Bacteroides thetaiotaomicron Putative TonB-linked outer membrane receptor (BT_1953)

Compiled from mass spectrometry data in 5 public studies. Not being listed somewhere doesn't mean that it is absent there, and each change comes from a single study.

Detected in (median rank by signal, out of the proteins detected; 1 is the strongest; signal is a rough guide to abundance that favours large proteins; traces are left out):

• cultured cells	#720 of 2000 (2 studies, 220 to 1200)

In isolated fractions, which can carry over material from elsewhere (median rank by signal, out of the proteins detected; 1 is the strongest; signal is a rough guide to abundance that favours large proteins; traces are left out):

• cultured cells, membranes	#150 of 3200 (1 study)

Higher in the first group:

• glucose-6-phosphate dehydrogenase (BT1221) deletion vs wild type [outer membrane vesicles from cultures of Bacteroides thetaiotaomicron VPI-5482]: 3.2× (n=5)

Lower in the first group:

• mucin vs glucose as sole carbon source [Bacteroides thetaiotaomicron VPI-5482 cultures in minimal medium]: 3.1× (n=3)
• soy protein vs glucose as sole carbon source [Bacteroides thetaiotaomicron VPI-5482 cultures in minimal medium]: 2.8× (n=3)
• yeast protein vs glucose as sole carbon source [Bacteroides thetaiotaomicron VPI-5482 cultures in minimal medium]: 3.4× (n=3)

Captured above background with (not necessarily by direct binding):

• B12-ABP probe vs unlabeled vitamin B12, both clicked with biotin-azide [streptavidin enrichment from Bacteroides thetaiotaomicron cells grown in minimal medium]: quantified only in B12-ABP with biotin (n=4)